Bacteroides thetaiotaomicron BT_2741, Sigma-54 modulation protein [Q8A462]

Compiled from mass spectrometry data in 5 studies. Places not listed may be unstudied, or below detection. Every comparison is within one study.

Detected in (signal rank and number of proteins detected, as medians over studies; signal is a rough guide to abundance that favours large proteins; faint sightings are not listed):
cultured cells (Bacteroides thetaiotaomicron with Agathobacter rectalis) — #76 of 2000 (1 study)
cultured cells — #84 of 1900 (4 studies, 28 to 100)

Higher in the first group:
egg-white protein vs yeast protein as sole carbon source — Bacteroides thetaiotaomicron VPI-5482 cultures in minimal medium — 1.8x (n=4)
bamH deletion vs wild type — total membrane fraction of Bacteroides thetaiotaomicron VPI-5482 cultured anaerobically in rich medium — 1.6x (n=3)

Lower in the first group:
rokA deletion in ppGpp0 background vs ppGpp0 alone — whole cells of Bacteroides thetaiotaomicron VPI-5482 — 2.1x (n=6)